CBSDUF3 (DUF21 domain-containing protein At2g14520) in Arabidopsis thaliana

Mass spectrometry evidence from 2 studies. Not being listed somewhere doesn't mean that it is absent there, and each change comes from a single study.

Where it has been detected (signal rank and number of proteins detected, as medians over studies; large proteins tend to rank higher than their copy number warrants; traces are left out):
- seed	no. 2900 of 7800 (1 study)

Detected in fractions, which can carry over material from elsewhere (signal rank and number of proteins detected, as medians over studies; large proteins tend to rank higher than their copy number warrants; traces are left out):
- seed, polysomes	no. 1400 of 5300 (1 study)

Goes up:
- Cvi-0 vs Col-0, imbibed seeds, monosomal fraction — seeds of Arabidopsis thaliana accession Cvi-0 vs seeds of Arabidopsis thaliana accession Col-0 — 3.6× (n=3)
- Cvi-0 vs Col-0, imbibed seeds, polysomal fraction — seeds of Arabidopsis thaliana accession Cvi-0 vs seeds of Arabidopsis thaliana accession Col-0 — 2.5× (n=3)

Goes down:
- imbibed (48 h) vs after-ripened seeds, monosomal fraction — seeds of Arabidopsis thaliana accession Col-0 — 9.7× (n=3)
- imbibed (48 h) vs freshly harvested seeds, polysomal fraction — seeds of Arabidopsis thaliana accession Col-0 — 4× (n=3)
- imbibed (48 h) vs after-ripened seeds, monosomal fraction — seeds of Arabidopsis thaliana accession Cvi-0 — 3.7× (n=3)